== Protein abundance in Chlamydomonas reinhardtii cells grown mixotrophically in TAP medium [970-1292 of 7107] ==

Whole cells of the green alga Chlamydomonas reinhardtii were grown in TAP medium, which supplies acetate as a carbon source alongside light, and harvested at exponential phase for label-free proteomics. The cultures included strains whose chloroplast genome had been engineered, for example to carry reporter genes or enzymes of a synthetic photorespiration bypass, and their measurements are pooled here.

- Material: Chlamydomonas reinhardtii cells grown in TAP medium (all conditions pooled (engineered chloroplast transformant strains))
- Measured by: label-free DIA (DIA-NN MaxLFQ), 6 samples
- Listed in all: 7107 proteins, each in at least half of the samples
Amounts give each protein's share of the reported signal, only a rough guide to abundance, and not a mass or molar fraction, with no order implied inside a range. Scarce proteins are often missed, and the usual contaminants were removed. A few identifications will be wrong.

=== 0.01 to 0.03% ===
gene name,name
182390p,Leucine zipper transcription factor-like protein 1
A8JGT2,Uncharacterized protein
chlB,Light-independent protochlorophyllide reductase subunit B
CHLRE_01g004450v5,Uncharacterized protein
CHLRE_01g011100v5,Terpene cyclase/mutase family member
CHLRE_01g016300v5,EF-hand domain-containing protein
CHLRE_01g019250v5,NAD-dependent epimerase/dehydratase domain-containing protein
CHLRE_01g022600v5,Sulfotransferase domain-containing protein
CHLRE_01g026600v5,Uncharacterized protein
CHLRE_01g027550v5,Cytochrome P450
CHLRE_01g029750v5,adenylate kinase
CHLRE_01g030200v5,protein-serine/threonine phosphatase
CHLRE_01g030250v5,"3'(2'),5'-bisphosphate nucleotidase"
CHLRE_01g033350v5,Aldehyde dehydrogenase domain-containing protein
CHLRE_01g038850v5,Uncharacterized protein
CHLRE_01g039750v5,Peptide deformylase
CHLRE_01g047265v5,Pherophorin domain-containing protein
CHLRE_01g056331v5,DJ-1/PfpI domain-containing protein
CHLRE_01g063997v5,LsmAD domain-containing protein
CHLRE_02g076300v5,Uroporphyrinogen decarboxylase
CHLRE_02g077401v5,Uncharacterized protein
CHLRE_02g079400v5,Uncharacterized protein
CHLRE_02g080350v5,Ubiquitin carboxyl-terminal hydrolase
CHLRE_02g084750v5,RRM domain-containing protein
CHLRE_02g087950v5,methionine--tRNA ligase
CHLRE_02g088600v5,ATP citrate synthase
CHLRE_02g091850v5,Enoyl-CoA hydratase
CHLRE_02g095077v5,CBS domain-containing protein
CHLRE_02g099800v5,Uncharacterized protein
CHLRE_02g101850v5,Uncharacterized protein
CHLRE_02g111800v5,Uncharacterized protein
CHLRE_02g118600v5,Uncharacterized protein
CHLRE_02g142200v5,Glutathione S-transferase
CHLRE_02g142206v5,Uncharacterized protein
CHLRE_02g143000v5,"Glycerol-3-phosphate acyltransferase, chloroplastic"
CHLRE_02g147302v5,Aminotransferase class I/classII domain-containing protein
CHLRE_03g144647v5,Uncharacterized protein
CHLRE_03g144847v5,Pyruvate kinase
CHLRE_03g146447v5,Uncharacterized protein
CHLRE_03g149150v5,Uncharacterized protein
CHLRE_03g156750v5,T-complex protein 1 subunit epsilon
CHLRE_03g175200v5,Bacterial surface antigen (D15) domain-containing protein
CHLRE_03g182050v5,Long-chain-fatty-acid--CoA ligase
CHLRE_03g185600v5,Lipoyl-binding domain-containing protein
CHLRE_03g200050v5,EF-hand domain-containing protein
CHLRE_03g203800v5,Uncharacterized protein
CHLRE_03g213425v5,Uncharacterized protein
CHLRE_03g213537v5,Nascent polypeptide-associated complex subunit beta
CHLRE_04g213050v5,Uncharacterized protein
CHLRE_04g214250v5,Argonaute-like protein
CHLRE_04g214501v5,polyribonucleotide nucleotidyltransferase
CHLRE_04g216950v5,beta-ketoacyl-[acyl-carrier-protein] synthase III
CHLRE_04g217929v5,Sulfite oxidase
CHLRE_04g218100v5,Uncharacterized protein
CHLRE_04g225350v5,GYF domain-containing protein
CHLRE_05g233305v5,Uncharacterized protein
CHLRE_05g234639v5,T-complex protein 1 subunit delta
CHLRE_06g250250v5,V-type proton ATPase subunit C
CHLRE_06g254400v5,fumarate hydratase
CHLRE_06g263250v5,Methyl-accepting transducer domain-containing protein
CHLRE_06g263300v5,Peroxisomal biogenesis factor 11
CHLRE_06g273450v5,Uncharacterized protein
CHLRE_06g278168v5,Fe/B12 periplasmic-binding domain-containing protein
CHLRE_06g278170v5,FAS1 domain-containing protein
CHLRE_06g278195v5,Uncharacterized protein
CHLRE_06g280900v5,Golgi SNAP receptor complex member 1
CHLRE_06g284750v5,Eukaryotic peptide chain release factor GTP-binding subunit
CHLRE_06g293051v5,Ammonium transporter
CHLRE_06g304300v5,Proteasome endopeptidase complex
CHLRE_07g313302v5,DNA-directed RNA polymerases I and III subunit RPAC1
CHLRE_07g319900v5,Ribosomal RNA-processing protein 40
CHLRE_07g323600v5,DUF3119 family protein
CHLRE_07g327400v5,NADH:ubiquinone oxidoreductase 30kDa subunit domain-containing protein
CHLRE_07g334900v5,Methyl-accepting transducer domain-containing protein
CHLRE_07g336450v5,Uncharacterized protein
CHLRE_07g342920v5,Aminopeptidase P N-terminal domain-containing protein
CHLRE_07g343700v5,dihydrolipoyllysine-residue succinyltransferase
CHLRE_07g352800v5,tRNA ligase phosphodiesterase domain-containing protein
CHLRE_08g363100v5,Chitin-binding type-2 domain-containing protein
CHLRE_08g369000v5,DUF1995 domain-containing protein
CHLRE_08g373100v5,Cytochrome P450
CHLRE_08g378750v5,Flagellar associated protein
CHLRE_08g378850v5,Ribose-phosphate pyrophosphokinase N-terminal domain-containing protein
CHLRE_08g380201v5,Uncharacterized protein
CHLRE_08g382800v5,Uncharacterized protein
CHLRE_09g386550v5,Uncharacterized protein
CHLRE_09g387393v5,histone deacetylase
CHLRE_09g389912v5,Phospholipase A-2-activating protein
CHLRE_09g390763v5,Uncharacterized protein
CHLRE_09g396326v5,GYF domain-containing protein
CHLRE_09g402950v5,Armadillo-like repeats domain-containing protein
CHLRE_09g404400v5,Histone deacetylase complex subunit SAP18
CHLRE_09g409200v5,Uncharacterized protein
CHLRE_10g419050v5,"ATP synthase subunit alpha, mitochondrial"
CHLRE_10g421300v5,Flagellar associated protein
CHLRE_10g422000v5,tRNA (guanine(26)-N(2))-dimethyltransferase
CHLRE_10g424500v5,Ribokinase
CHLRE_10g435300v5,aspartyl aminopeptidase
CHLRE_10g438650v5,adenylate kinase
CHLRE_10g441200v5,HTH La-type RNA-binding domain-containing protein
CHLRE_10g459400v5,Uncharacterized protein
CHLRE_11g467547v5,glutamate--tRNA ligase
CHLRE_11g467556v5,Cilia- and flagella-associated protein 61 N-terminal domain-containing protein
CHLRE_11g467682v5,Serine hydrolase FSH domain-containing protein
CHLRE_11g467749v5,Uncharacterized protein
CHLRE_11g476200v5,C3H1-type domain-containing protein
CHLRE_11g480250v5,Fungal lipase-like domain-containing protein
CHLRE_12g489700v5,ornithine carbamoyltransferase
CHLRE_12g498100v5,Eukaryotic translation initiation factor 3 subunit E
CHLRE_12g510000v5,Uncharacterized protein
CHLRE_12g510850v5,Uncharacterized protein
CHLRE_12g514450v5,PSP proline-rich domain-containing protein
CHLRE_12g514500v5,Small ribosomal subunit protein uS17 N-terminal domain-containing protein
CHLRE_12g517400v5,Uncharacterized protein
CHLRE_12g518900v5,NADP-dependent oxidoreductase domain-containing protein
CHLRE_12g519900v5,Mur ligase central domain-containing protein
CHLRE_12g520650v5,Tubby C-terminal domain-containing protein
CHLRE_12g524600v5,AB hydrolase-1 domain-containing protein
CHLRE_12g531550v5,Translation initiation factor IF2/IF5 domain-containing protein
CHLRE_12g540076v5,FACT complex subunit
CHLRE_12g542850v5,Acireductone dioxygenase
CHLRE_12g542950v5,Nucleoporin Nup54 alpha-helical domain-containing protein
CHLRE_12g549000v5,Pherophorin domain-containing protein
CHLRE_12g549150v5,BAT2 N-terminal domain-containing protein
CHLRE_12g553678v5,Uncharacterized protein
CHLRE_12g556100v5,RNA-polymerase II-associated protein 3-like C-terminal domain-containing protein
CHLRE_12g560550v5,"Methionyl-tRNA formyltransferase, mitochondrial"
CHLRE_13g562850v5,Uncharacterized protein
CHLRE_13g578650v5,NAD(P)-binding domain-containing protein
CHLRE_13g587050v5,Eukaryotic peptide chain release factor subunit 1
CHLRE_13g588550v5,Uncharacterized protein
CHLRE_13g590650v5,DUF1421 domain-containing protein
CHLRE_13g603850v5,Uncharacterized protein
CHLRE_14g611200v5,Uncharacterized protein
CHLRE_14g618050v5,Plastid lipid-associated protein/fibrillin conserved domain-containing protein
CHLRE_14g621450v5,Large ribosomal subunit protein uL18 C-terminal eukaryotes domain-containing protein
CHLRE_14g629500v5,Coiled-coil domain-containing protein 124
CHLRE_15g643550v5,pyridoxal 5'-phosphate synthase (glutamine hydrolyzing)
CHLRE_16g679669v5,"2-C-methyl-D-erythritol 4-phosphate cytidylyltransferase, chloroplastic"
CHLRE_16g685573v5,Uncharacterized protein
CHLRE_16g685700v5,Uncharacterized protein
CHLRE_16g685901v5,Importin N-terminal domain-containing protein
CHLRE_16g690300v5,PDZ domain-containing protein
CHLRE_16g694400v5,Mce/MlaD domain-containing protein
CHLRE_17g708800v5,Glutathione synthetase
CHLRE_17g715750v5,Uncharacterized protein
CHLRE_17g724350v5,Proteasome subunit alpha type
CHLRE_17g725550v5,glucose-6-phosphate dehydrogenase (NADP(+))
CHLRE_17g725750v5,TROVE domain-containing protein
CHLRE_17g726850v5,TROVE domain-containing protein
CHLRE_17g734300v5,AIG1-type G domain-containing protein
CHLRE_17g743897v5,thioredoxin-dependent peroxiredoxin
CHLRE_18g748397v5,Uncharacterized protein
CHLRE_18g748447v5,NIF system FeS cluster assembly NifU C-terminal domain-containing protein
CHLRE_18g749847v5,Dihydrolipoyl dehydrogenase
CHLRE_19g750847v5,Band 7 domain-containing protein
CHLRE_26g756797v5,Proteasome subunit beta
COX90,Cytochrome c oxidase subunit
CrCDPK1,Calcium-dependent protein kinase
GluTRBP,Glutamyl-tRNA reductase binding protein
IFT74,Intraflagellar transport protein 74
NPT1,Nicotinamide phosphoribosyltransferase
Ppc1,Phosphoenolpyruvate carboxylase 1

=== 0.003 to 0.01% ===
gene name,description
ARG9,acetylornithine transaminase
ARSA2,ATPase ARSA2
arsM,Arsenite methyltransferase
CCS5,Cytochrome c synthesis 5 protein
ch3-IV/ch3-II,Histone H3 type 3
CHLRE_01g005150v5,Aminotransferase class V domain-containing protein
CHLRE_01g010100v5,N-acetyltransferase domain-containing protein
CHLRE_01g026900v5,FAD-binding domain-containing protein
CHLRE_01g038950v5,Selenoprotein F
CHLRE_01g047700v5,peptidylprolyl isomerase
CHLRE_01g048950v5,Uridine 5'-monophosphate synthase
CHLRE_01g049900v5,Uncharacterized protein
CHLRE_01g062172v5,Histone H2B
CHLRE_01g071662v5,Acetyl-coenzyme A synthetase
CHLRE_02g077100v5,Glutamate--cysteine ligase
CHLRE_02g079550v5,Dynamin-related GTPase
CHLRE_02g082300v5,Ribosomal RNA-processing protein 14/surfeit locus protein 6 C-terminal domain-containing protein
CHLRE_02g095069v5,Alkyl hydroperoxide reductase subunit C/ Thiol specific antioxidant domain-containing protein
CHLRE_02g095133v5,NAD(P)-binding domain-containing protein
CHLRE_02g101400v5,Clathrin heavy chain
CHLRE_02g107300v5,4-hydroxy-tetrahydrodipicolinate synthase
CHLRE_02g113700v5,UVR domain-containing protein
CHLRE_02g116250v5,GatB/YqeY domain-containing protein
CHLRE_02g142351v5,Thioredoxin domain-containing protein
CHLRE_02g147850v5,Uncharacterized protein
CHLRE_03g151000v5,Uncharacterized protein
CHLRE_03g155001v5,Glycosyl hydrolase family 13 catalytic domain-containing protein
CHLRE_03g171500v5,Uncharacterized protein
CHLRE_03g173350v5,STI1/HOP DP domain-containing protein
CHLRE_03g181250v5,NAD(P)-binding domain-containing protein
CHLRE_03g182500v5,Signal recognition particle subunit SRP72
CHLRE_03g189400v5,serine--tRNA ligase
CHLRE_03g199759v5,Uncharacterized protein
CHLRE_03g201400v5,PPM-type phosphatase domain-containing protein
CHLRE_03g204350v5,ATP-dependent Clp protease proteolytic subunit
CHLRE_04g213985v5,J domain-containing protein
CHLRE_04g221350v5,OCRE domain-containing protein
CHLRE_04g225600v5,Uncharacterized protein
CHLRE_04g225900v5,Uncharacterized protein
CHLRE_04g226850v5,Uncharacterized protein
CHLRE_05g234652v5,CobW C-terminal domain-containing protein
CHLRE_05g243050v5,Thioredoxin domain-containing protein
CHLRE_05g244800v5,NADH:ubiquinone oxidoreductase intermediate-associated protein 30 domain-containing protein
CHLRE_06g259100v5,Uncharacterized protein
CHLRE_06g261750v5,Uncharacterized protein
CHLRE_06g264800v5,Histone H2B
CHLRE_06g265800v5,Large ribosomal subunit protein bL28c
CHLRE_06g267100v5,Signal recognition particle subunit SRP68
CHLRE_06g273000v5,Uncharacterized protein
CHLRE_06g273500v5,Apyrase
CHLRE_06g278225v5,Uncharacterized protein
CHLRE_06g278236v5,Methyltransferase type 11 domain-containing protein
CHLRE_06g278260v5,protein-serine/threonine phosphatase
CHLRE_06g280650v5,Uncharacterized protein
CHLRE_06g283150v5,Peroxisome biogenesis 22-like
CHLRE_06g286350v5,Methyltransferase type 11 domain-containing protein
CHLRE_06g292700v5,Uncharacterized protein
CHLRE_06g294450v5,NADP-dependent oxidoreductase domain-containing protein
CHLRE_06g302850v5,DUF7798 domain-containing protein
CHLRE_06g306800v5,non-specific serine/threonine protein kinase
CHLRE_06g307200v5,Negatively light-regulated protein
CHLRE_06g307250v5,Uncharacterized protein
CHLRE_06g308600v5,Uncharacterized protein
CHLRE_06g310750v5,Coatomer subunit gamma
CHLRE_07g319100v5,Prostaglandin E synthase 2
CHLRE_07g329700v5,AAA+ ATPase domain-containing protein
CHLRE_07g330300v5,RRM domain-containing protein
CHLRE_07g336200v5,ubiquitinyl hydrolase 1
CHLRE_07g337650v5,Pyruvate dehydrogenase E1 component subunit alpha
CHLRE_07g339750v5,Ferrochelatase
CHLRE_07g340050v5,Nuclear/nucleolar GTPase 2
CHLRE_07g347050v5,EF-hand domain-containing protein
CHLRE_07g356850v5,UspA domain-containing protein
CHLRE_08g367350v5,SET domain-containing protein
CHLRE_08g368900v5,Alanine--tRNA ligase
CHLRE_08g370601v5,U3 small nucleolar ribonucleoprotein protein MPP10
CHLRE_08g378150v5,Glucose-6-phosphate 1-dehydrogenase
CHLRE_09g386700v5,Kinesin-like protein
CHLRE_09g387100v5,AMP-activated protein kinase glycogen-binding domain-containing protein
CHLRE_09g390615v5,Fungal lipase-like domain-containing protein
CHLRE_09g393136v5,ENTH domain-containing protein
CHLRE_09g398067v5,peptidylprolyl isomerase
CHLRE_09g398993v5,4-hydroxyphenylpyruvate dioxygenase
CHLRE_09g408851v5,Uncharacterized protein
CHLRE_09g410600v5,protein-serine/threonine phosphatase
CHLRE_09g414050v5,RuvB-like helicase
CHLRE_09g414200v5,Uncharacterized protein
CHLRE_10g420550v5,PDZ domain-containing protein
CHLRE_10g439100v5,T-complex protein 1 subunit alpha
CHLRE_10g439150v5,AAA+ ATPase domain-containing protein
CHLRE_10g441000v5,TFIIS N-terminal domain-containing protein
CHLRE_10g444400v5,TOG domain-containing protein
CHLRE_10g452500v5,NUC153 domain-containing protein
CHLRE_10g458550v5,CR084 protein
CHLRE_10g461650v5,Uncharacterized protein
CHLRE_10g462950v5,Uncharacterized protein
CHLRE_11g467699v5,SM/Sec1-family protein
CHLRE_11g467700v5,Uroporphyrinogen decarboxylase
CHLRE_11g467717v5,CN hydrolase domain-containing protein
CHLRE_11g467751v5,histone deacetylase
CHLRE_11g467781v5,ABC transporter domain-containing protein
CHLRE_11g474800v5,Ornithine aminotransferase
CHLRE_12g486300v5,PSI subunit V
CHLRE_12g489150v5,SH2 domain-containing protein
CHLRE_12g492350v5,Uncharacterized protein
CHLRE_12g503450v5,Uncharacterized protein
CHLRE_12g507550v5,Uncharacterized protein
CHLRE_12g507700v5,THO complex subunit 2
CHLRE_12g508250v5,USP domain-containing protein
CHLRE_12g508850v5,Uncharacterized protein
CHLRE_12g517900v5,Protein translocase subunit SecA
CHLRE_12g530850v5,Formin-like protein
CHLRE_12g538500v5,Small-subunit processome Utp12 domain-containing protein
CHLRE_12g544900v5,Ubiquitin-like domain-containing protein
CHLRE_12g556600v5,NADP-dependent glyceraldehyde-3-phosphate dehydrogenase
CHLRE_13g576400v5,Uncharacterized protein
CHLRE_13g576760v5,Uncharacterized protein
CHLRE_13g586450v5,N-acetyltransferase domain-containing protein
CHLRE_13g586916v5,Uncharacterized protein
CHLRE_13g591400v5,Damage-control phosphatase ARMT1-like metal-binding domain-containing protein
CHLRE_13g603500v5,Uncharacterized protein
CHLRE_13g603900v5,phenylalanine--tRNA ligase
CHLRE_13g607000v5,Peptidase M20 dimerisation domain-containing protein
CHLRE_14g619100v5,ATP-dependent Clp protease proteolytic subunit
CHLRE_14g621300v5,Luc7-like protein
CHLRE_14g624350v5,Cyanobacterial-type MPBQ/MSBQ methyltransferase
CHLRE_14g626200v5,Fe2OG dioxygenase domain-containing protein
CHLRE_15g636300v5,CAP-Gly domain-containing protein
CHLRE_15g637282v5,Uncharacterized protein
CHLRE_16g662902v5,eIF-2B GDP-GTP exchange factor subunit beta
CHLRE_16g664450v5,ENTH domain-containing protein
CHLRE_16g666050v5,Saccharopine dehydrogenase NADP binding domain-containing protein
CHLRE_16g666550v5,Uncharacterized protein
CHLRE_16g676197v5,26S proteasome non-ATPase regulatory subunit 2 homolog
CHLRE_16g676800v5,Guanylate cyclase domain-containing protein
CHLRE_16g678050v5,PWI domain-containing protein
CHLRE_16g678213v5,Palmitoyl-protein thioesterase 1
CHLRE_16g688550v5,Uncharacterized protein
CHLRE_16g689087v5,Reticulon-like protein
CHLRE_16g690500v5,Ribonucloprotein
CHLRE_16g692050v5,Uncharacterized protein
CHLRE_16g695900v5,Uncharacterized protein
CHLRE_17g697450v5,Eukaryotic translation initiation factor 3 subunit L
CHLRE_17g698850v5,Glycosyl hydrolase family 13 catalytic domain-containing protein
CHLRE_17g701500v5,DnaJ-like protein
CHLRE_17g702950v5,GPR1/FUN34/yaaH family protein
CHLRE_17g708600v5,Histone H2B
CHLRE_17g709850v5,Probable acetate kinase
CHLRE_17g709950v5,Uncharacterized protein
CHLRE_17g712100v5,monodehydroascorbate reductase (NADH)
CHLRE_17g721700v5,Uncharacterized protein
CHLRE_17g731850v5,"2,4-dienoyl-CoA reductase [(3E)-enoyl-CoA-producing]"
CHLRE_17g737100v5,Meiosis-specific nuclear structural protein 1
CHLRE_17g738200v5,PRC-barrel domain-containing protein
LciC,Low-CO2 inducible protein LCIC
Lhcbm9,"Chlorophyll a-b binding protein, chloroplastic"
MSD2,Superoxide dismutase
REP27,Photosystem-II repair protein
Sac3,non-specific serine/threonine protein kinase
ZYS3,Zygote-specific protein 3